## Proteins of a gossypol-depleted cottonseed meal protein isolate (Gossypium hirsutum)

Cottonseed meal, the residue left after oil is pressed from cotton seeds, is rich in protein but contains gossypol, a toxic polyphenol from the seed's pigment glands. Protein was extracted from the meal with dilute alkali and recovered by acid precipitation. It was then washed repeatedly with an acidified organic solvent to strip both free and protein-bound gossypol. The resulting isolate was digested with trypsin and its proteins were identified against the upland cotton proteome.

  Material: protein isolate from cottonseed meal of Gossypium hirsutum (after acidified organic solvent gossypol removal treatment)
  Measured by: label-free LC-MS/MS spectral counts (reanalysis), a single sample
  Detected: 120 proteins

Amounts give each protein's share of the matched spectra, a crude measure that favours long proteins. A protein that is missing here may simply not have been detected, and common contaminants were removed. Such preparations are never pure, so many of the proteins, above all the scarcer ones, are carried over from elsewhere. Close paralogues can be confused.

| rank | gene | protein | share (%) |
| --- | --- | --- | --- |
| 1 | LOC107929052 | Vicilin GC72-A | 21 |
| 2 | LEGA | Legumin A | 15 |
| 3 | LEGB | Legumin B | 7 |
| 4 | LOC107928550 | Vicilin GC72-A | 5 |
| 5 | LOC107931543 | Vicilin Pis v 3.0101 | 3.5 |
| 6 | LOC107928551 | Vicilin C72 precursor | 2.7 |
| 7 | LOC107896407 | Vicilin-like seed storage protein At2g18540 isoform X1 | 1.8 |
| 8 | LOC107954241 | Vicilin-like seed storage protein At2g28490 | 1.5 |
| 9 | LOC107959765 | 2S albumin seed storage protein | 1.5 |
| 10 | LOC107894474 | Gamma conglutin 1 | 1.3 |
| 11 | LOC107894345 | NADPH-dependent aldehyde reductase 1, chloroplastic | 1.3 |
| 12 | LOC107936049 | Heat shock 70 kDa protein | 1.2 |
| 13 | Mat5-D | 2S albumin storage protein | 1.1 |
| 14 | LOC107926388 | Oleosin | 1.1 |
| 15 | LOC107957019 | Glyceraldehyde-3-phosphate dehydrogenase | 0.96 |
| 16 | LOC107938538 | Oil body-associated protein 2A | 0.87 |
| 17 | Eno | phosphopyruvate hydratase | 0.87 |
| 18 | LOC107959341 | Aldose reductase | 0.83 |
| 19 | LOC107949608 | 11-beta-hydroxysteroid dehydrogenase A | 0.83 |
| 20 | LOC107922096 | Phosphoglycerate kinase | 0.74 |
| 21 | LOC107911678 | alcohol dehydrogenase | 0.69 |
| 22 | LOC107916248 | Peroxiredoxin | 0.69 |
| 23 | LOC107948544 | Fructose-bisphosphate aldolase | 0.65 |
| 24 | LOC107942670 | Late embryogenesis abundant protein D-34-like | 0.61 |
| 25 | LOC107930549 | Vicilin Pis v 3.0101 | 0.61 |
| 26 | LOC107916701 | Peptidyl-prolyl cis-trans isomerase | 0.61 |
| 27 | P17432 | Malate synthase, glyoxysomal | 0.61 |
| 28 | LOC107899114 | Peptidase A1 domain-containing protein | 0.56 |
| 29 | LOC121223669 | Seed biotin-containing protein SBP65 | 0.56 |
| 30 | LOC107899005 | ATP synthase subunit beta | 0.56 |
| 31 | LOC107932445 | Histone H4 | 0.56 |
| 32 | LOC107951636 | Class I heat shock protein | 0.52 |
| 33 | LOC107888899 | Peroxygenase isoform X1 | 0.48 |
| 34 | LOC107895238 | UTP--glucose-1-phosphate uridylyltransferase | 0.48 |
| 35 | LOC107893437 | Leucine aminopeptidase 1 | 0.43 |
| 36 | LOC107938173 | 21 kDa seed protein | 0.43 |
| 37 | LOC107925242 | Aspartic proteinase A1 isoform X1 | 0.39 |
| 38 | LOC121229303 | 17.3 kDa class I heat shock protein | 0.39 |
| 39 | A0A1U8HWS0 | Adenosylhomocysteinase | 0.39 |
| 40 | P09443 | Late embryogenesis abundant protein D-19 | 0.39 |
| 41 | LOC107889787 | Embryonic protein DC-8 | 0.39 |
| 42 | LOC107943757 | 11-beta-hydroxysteroid dehydrogenase B | 0.39 |
| 43 | LOC107926556 | aminopyrimidine aminohydrolase | 0.35 |
| 44 | LOC107959115 | Triosephosphate isomerase, cytosolic | 0.35 |
| 45 | MATP7 | Oleosin 16.4 kDa | 0.35 |
| 46 | CAT1 | Catalase isozyme 1 | 0.35 |
| 47 | LOC107948949 | UPF0098 protein CPn_0877/CP_0992/CPj0877/CpB0906 | 0.35 |
| 48 | LOC107904614 | tripeptidyl-peptidase II | 0.35 |
| 49 | HIS2B | Histone H2B | 0.3 |
| 50 | LOC107936241 | Malate dehydrogenase | 0.3 |
| 51 | LOC107909667 | Carbonic anhydrase | 0.3 |
| 52 | A0A1U8HWT5 | Oil body-associated protein 1A | 0.3 |
| 53 | LOC107899107 | NADPH-dependent aldehyde reductase 1, chloroplastic | 0.3 |
| 54 | LOC107927626 | Non-specific lipid-transfer protein | 0.26 |
| 55 | LOC121218277 | ATP synthase subunit alpha | 0.26 |
| 56 | LOC107905285 | Elongation factor 1-alpha isoform X1 | 0.26 |
| 57 | LOC107894809 | Probable aldo-keto reductase 1 | 0.26 |
| 58 | LOC121218155 | Allene oxide synthase 1, chloroplastic | 0.26 |
| 59 | rbcL | Ribulose bisphosphate carboxylase large chain | 0.26 |
| 60 | LOC107947058 | Actin-66 isoform X1 | 0.26 |
| 61 | LOC107947319 | Heat shock protein 83 | 0.26 |
| 62 | LOC107904720 | Xylose isomerase | 0.26 |
| 63 | LOC107901961 | Lactoylglutathione lyase | 0.26 |
| 64 | LOC107904915 | Uncharacterized oxidoreductase At4g09670 | 0.22 |
| 65 | LOC107943957 | SNF1-related protein kinase regulatory subunit gamma-like PV42a | 0.22 |
| 66 | LOC121203613 | Late embryogenesis abundant protein Lea14-A-like | 0.22 |
| 67 | LOC107915337 | PR protein class 10 | 0.22 |
| 68 | Mat5-A | 2S albumin storage protein | 0.22 |
| 69 | Lea2A-A | Embryogensis abundant protein | 0.22 |
| 70 | LOC107951546 | late embryogenesis abundant protein D-29-like | 0.22 |
| 71 | LOC107898581 | Annexin | 0.22 |
| 72 | LOC107889621 | 40S ribosomal protein S18 | 0.22 |
| 73 | LOC107957981 | Histone H2A | 0.17 |
| 74 | LOC107944541 | 4-hydroxy-4-methyl-2-oxoglutarate aldolase | 0.17 |
| 75 | LOC107919048 | Late embryogenesis abundant protein D-34-like | 0.17 |
| 76 | LOC107939005 | Protein disulfide-isomerase | 0.17 |
| 77 | LOC107896588 | Peroxiredoxin | 0.17 |
| 78 | LOC107914741 | Late embryogenesis abundant protein D-34-like | 0.17 |
| 79 | LOC107948578 | Phosphatidylglycerol/phosphatidylinositol transfer protein DDB_G0282179 | 0.17 |
| 80 | LOC107887037 | Probable aquaporin TIP3-2 | 0.17 |
| 81 | LOC107917198 | Epidermis-specific secreted glycoprotein EP1 | 0.17 |
| 82 | LOC107951374 | Luminal-binding protein 5 | 0.17 |
| 83 | LOC107926568 | Glyceraldehyde-3-phosphate dehydrogenase | 0.17 |
| 84 | LOC107917733 | Protein DJ-1 homolog B | 0.17 |
| 85 | LOC121218583 | Heat shock 70 kDa protein 4 | 0.17 |
| 86 | LOC107924606 | Glyceraldehyde-3-phosphate dehydrogenase | 0.17 |
| 87 | LOC107894329 | Lipoxygenase | 0.17 |
| 88 | LOC107903816 | Elongation factor 2 | 0.17 |
| 89 | LOC107913096 | Vicilin-like seed storage protein At2g18540 | 0.17 |
| 90 | LOC107953208 | Vicilin-like seed storage protein At2g28490 | 0.17 |
| 91 | LOC107924433 | glutathione transferase | 0.17 |
| 92 | LOC107906033 | Alanine aminotransferase 2, mitochondrial | 0.17 |
| 93 | RPS4 | Small ribosomal subunit protein eS4 | 0.17 |
| 94 | LOC107929341 | Heat shock 22 kDa protein, mitochondrial | 0.13 |
| 95 | LOC107928897 | 40S ribosomal protein S25 | 0.13 |
| 96 | LOC107927078 | Transcription factor MYB106 | 0.13 |
| 97 | LOC107925966 | Glutathione S-transferase DHAR2 | 0.13 |
| 98 | LOC107916754 | Glycine-rich protein 2 | 0.13 |
| 99 | LOC107914233 | Oleosin | 0.13 |
| 100 | LOC107952016 | alcohol dehydrogenase | 0.13 |
| 101 | LOC107927140 | Heat shock protein 90-1 | 0.13 |
| 102 | MATP6-A | Oleosin 18.2 kDa | 0.13 |
| 103 | RPS16 | Small ribosomal subunit protein uS9 | 0.13 |
| 104 | LOC107918045 | Stigma-specific STIG1-like protein 1 | 0.13 |
| 105 | LOC107907043 | 40S ribosomal protein S3-3 | 0.13 |
| 106 | LOC107952815 | 14-3-3 protein 4 | 0.13 |
| 107 | LOC107942897 | Glycine-rich RNA-binding protein | 0.13 |
| 108 | LOC121220985 | Chaperonin CPN60-2, mitochondrial | 0.13 |
| 109 | LOC121218686 | 60S ribosomal protein L11 | 0.13 |
| 110 | LOC121217646 | Calmodulin-7 | 0.13 |
| 111 | LOC107922074 | Uncharacterized protein isoform X1 | 0.13 |
| 112 | LOC107894097 | Glutathione peroxidase | 0.13 |
| 113 | LOC121203025 | Late embryogenesis abundant protein D-7-like isoform X1 | 0.13 |
| 114 | LOC107951917 | Uncharacterized protein | 0.13 |
| 115 | LOC107941442 | Chaperone protein ClpB1 | 0.13 |
| 116 | LOC107921801 | Uncharacterized protein | 0.13 |
| 117 | LOC107917888 | Aldehyde dehydrogenase | 0.13 |
| 118 | LOC107900804 | Nucleoside diphosphate kinase | 0.13 |
| 119 | LOC107895150 | CBS domain-containing protein CBSX3, mitochondrial | 0.13 |
| 120 | HIS3 | Histone H3.3 | 0.13 |

Seed storage proteins lead the list: several vicilin-type 7S globulins, legumins A and B, and 2S albumins, as expected for an isolate made from seed. Oil-body proteins (oleosins), late embryogenesis abundant proteins and common metabolic enzymes such as glyceraldehyde-3-phosphate dehydrogenase and enolase follow at lower levels. Values are each protein's share of the spectra, not absolute amounts. This is a processed food-grade extract and not intact seed tissue, so proteins lost during alkaline extraction, acid precipitation and solvent washing will be under-represented.